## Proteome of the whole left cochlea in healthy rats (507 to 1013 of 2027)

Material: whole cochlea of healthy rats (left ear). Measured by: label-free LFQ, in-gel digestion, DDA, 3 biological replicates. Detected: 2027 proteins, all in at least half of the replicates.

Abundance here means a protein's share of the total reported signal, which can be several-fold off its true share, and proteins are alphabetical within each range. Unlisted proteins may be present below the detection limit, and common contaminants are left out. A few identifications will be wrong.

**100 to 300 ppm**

- Aars1
- Abca8a
- Acads
- Acsf2
- Acsl1
- Adh5
- Ak3
- Alcam
- Ank1
- Ap2b1
- Apoh
- Aqp1
- Arl3
- Arl8b
- Arpc4_predicted
- Asmtl
- Aspa
- Atp2a2
- Atp5me
- Bcam
- Bdh2
- C9
- Cand1
- Canx
- Capza1
- Capzb
- Cavin1
- Cct4
- Cd81
- Cds2
- Ces1d
- Chdh
- Ckap4
- Ckmt1
- Clec3b
- Clic1
- Cmpk1
- Copa
- Copb1
- Cox6a1
- Cpq
- Csad
- Dctn1
- Dctn2
- Ddb1
- Ddost
- Ddx39b
- Decr1
- Dnpep
- Dpp3
- Dpp4
- Ech1
- Eif5a
- Emilin2
- Erp29
- Esyt1
- Etfdh
- Ezr
- Fabp3
- Fahd2a
- Fermt2
- Fgg
- Fhl1
- Flnc
- Fscn1
- Fth1
- G6pdx
- Galm
- Gnao1
- Gstt3
- Gstz1
- Hagh
- Hnrnpab
- Hnrpd
- Hsd17b4
- Hspa4l
- Iars2
- Isoc2a
- Itga6
- Itih1_predicted
- Itpr1
- Kif5b
- Lamb1
- Lamp2
- Lap3
- Ldb3
- Lgals3
- Lin7c
- Lrrc59
- Maoa
- Marcks
- Mme
- Mybpc2
- Myh11
- Myh7
- Myom1
- Napa
- Ncam1
- Ndufa4
- Ndufs7
- Ndufs8
- Nit2
- Nsf
- Oxct1
- P20767 (Ig lambda-2 chain C region)
- Pabpc1
- Pcmt1
- Pfkl
- Pgm2
- Pgrmc1
- Ppa1
- Ppp2ca/Ppp2cb
- Ppt1
- Psma1
- Psmb1
- Psmb5
- Psmd2
- Psmd7
- Ptpa
- Rab1A
- Rab21
- Rac1
- Rap1gds1
- Rhoa
- Rpl18
- Rpl4
- Rpl7
- Rpl7a
- Rpl8
- Rps10
- Rps16
- Rps18
- Rps2
- Rps20
- Rps4x
- Rps8
- Rtn3
- S100a1
- S100a10
- S100a4
- Sec22b
- Sec23a
- Septin11
- Serpina3n
- Serpina6
- Sfpq
- Slc1a2
- Sri
- Suclg1
- Tcp1
- Thbs4
- Tln2
- Tmed9
- Tnc
- Tnni2
- Tpp1
- Tubb5
- Tubb6
- Txn
- Ube2n
- Vtn

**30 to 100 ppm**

- A6KTM0 (Complement C2 (EC 3.4.21.43) (C3/C5 convertase))
- Abhd12
- Acaa1a/Acaa1b
- Acad9
- Acat2
- Acot2/Acot1
- Acot7
- Acta1
- Actr1b
- Add3
- Adipoq
- Adss1
- Aebp1
- Aifm1
- Ak2
- Akr1c9
- Alad
- Aldh1l1
- Aldh3a2
- Aldh4a1
- Aldh5a1
- Aox3
- Ap2a1
- Apeh
- Arcn1
- Arhgdib
- Arpc1a
- Arpc1b
- Asah1
- Atp2b1
- Atp5mf
- Atp5mg
- Atp6v0d1
- Atp6v1e1
- Auh
- Basp1
- Bcas1
- Bin1
- Blmh
- Blvra
- Bsg
- C1qa
- C1qb
- C1qbp
- Cab39l
- Cacna2d1
- Cacybp
- Cadm3
- Calb1
- Cald1
- Capg
- Capn1
- Cbs
- Cct5
- Cd44
- Cd47
- Cd48
- Cdh1
- Cdh13
- Cend1
- Cfh
- Chchd3
- Cntn1
- Col11a2
- Col15a1
- Col18a1
- Comt
- Comtd1
- Copb2
- Cope
- Coro1a
- Cotl1
- Cpt2
- Cryl1
- Cryz
- Cse1l
- Cst3
- Cstb
- Ctnna1
- Ctnnb1
- Ctsb
- Cuta
- Cyb5a
- Cyrib
- Dag1
- Dars1
- Dcps
- Dcxr
- Ddx3x
- Dlst
- Dnm1l
- Dpp7
- Dpysl5
- Dync1i2
- Dynll2
- Eci2
- Eef1b2
- Ehd1
- Ehd2
- Eif6
- Enoph1
- ENSRNOG00000063148
- ENSRNOG00000066431
- ENSRNOG00000066755
- Epdr1
- Eprs1
- Epyc
- Ergic1
- Erlin2
- Erp44
- F13a1
- Fabp4
- Fbln5
- Fga
- Fgb
- Fis1
- Fkbp1a
- Flot1
- Gars1
- Glod4
- GLTP
- Gna11
- GNAI1
- Gnai3
- Gnas
- Gpd2
- Gsr
- Gsta6
- H1-0
- Hdlbp
- Hebp2
- Hibch
- Hint2
- Hmox2
- Hnrnpa0
- Hnrnpu
- Hrg
- Hsd17b11
- Hsp90aa1
- Hspa2
- Hspe1
- Hsph1
- Hyi
- Iars1
- Ibsp
- Igfals
- Igh-6
- Ilf2
- Inhca
- Iqgap2
- Irf3
- Isoc1
- Itgav
- Itgb5
- Itpa
- Jup
- Kars1
- Khsrp
- Krt8
- Ktn1
- Lama4
- Lama5
- Lamp1
- Lancl1
- Lasp1
- Lgals5
- Lifr
- Lman1
- Lman2
- Lnpep
- Lonp1
- Lrpprc
- Lxn
- Lypla1
- Macrod1
- Macroh2a1
- Man2c1
- Map1b
- Mars1
- Mccc2
- Me1
- Me2_predicted
- Me3
- Mettl7a
- Mgp
- Mgst3
- Mog
- Mogs
- Mpo
- Mrc2
- Mt-nd2
- Mthfd1
- Mthfd1l_predicted
- Mtpn
- Mtx2
- Myh1
- Myl2
- Myo1c
- Myo1d
- Myo6
- Naga
- Naxe
- Nckap1
- ND4
- Ndufa5
- Ndufa8
- Ndufb4
- Ndufb6
- Ndufb9
- Ngp
- Niban1
- Niban2
- Nid2
- Nit1
- Nucb1
- Nudt21
- Numa1
- Ola1
- Pa2g4
- Pafah1b1
- Pafah1b3
- Pcbp2
- Pcca
- Pccb
- Pck2_predicted
- Pcolce
- Pcyox1
- Pdlim5
- Pea15
- Pepd
- Pfkp
- Pgm3
- Pgm5
- Picalm
- Plbd1
- Plod2
- Pmp2
- Pon1
- Pon2
- Por
- Ppa2
- Ppib
- Ppm1f
- Ppp2r2a
- Ppp3ca
- Prkaca
- Prkar1a
- Prkcsh
- Prpf19
- Prtn3
- Prxl2a
- Psma3
- Psma4
- Psmb3
- Psmb4
- Psmb6
- Psmd1
- Psmd6
- Ptgr1
- Ptpn11
- Pura
- Pycr3
- Q8K551 (Truncated alpha-actinin)
- Qars1
- Qprt
- Rab18
- Rab1b
- Rab5a
- Rab5b
- Rala
- Ranbp1
- rCG_20659
- rCG_32401
- rCG_33119
- rCG_37572
- rCG_38845
- Rdx
- RGD1310427_predicted
- Rnpep
- Rpl10a
- Rpl13
- Rpl14
- Rpl17
- Rpl9
- Rps13
- Rps14
- Rps25
- Rps3a
- Rras
- Rrbp1
- Rtcb
- Rtn4
- Rtraf
- Ruvbl1
- S100a8
- Sacm1l
- Sar1a
- Sars1
- Scarb2
- Scpep1
- Scrn1
- Sdhc
- Sec24c
- Sec31a
- Septin8
- Septin9
- Serpina3k
- Serpinf2
- Sf3b3
- Sfxn1
- Sfxn3
- Sgta
- Sh3gl2
- Slc25a13
- Slc25a24
- Slc2a1
- Snap25
- Sntb1
- Sord
- Sparc
- Spr
- Srl
- Stat3
- Strap
- Suclg2
- Susd2
- Sypl
- Tars1
- Thop1
- Tmed7
- Tns1
- Tpm3
- Tpp2
- Tppp3
- Trim28
- Tuba4a
- Tubb2a/Tubb2b
- Twf1
- Txndc5
- Txnl1
- Uchl3
- Upf1
- Uqcrb
- Utrn
- Vapa
- Vat1l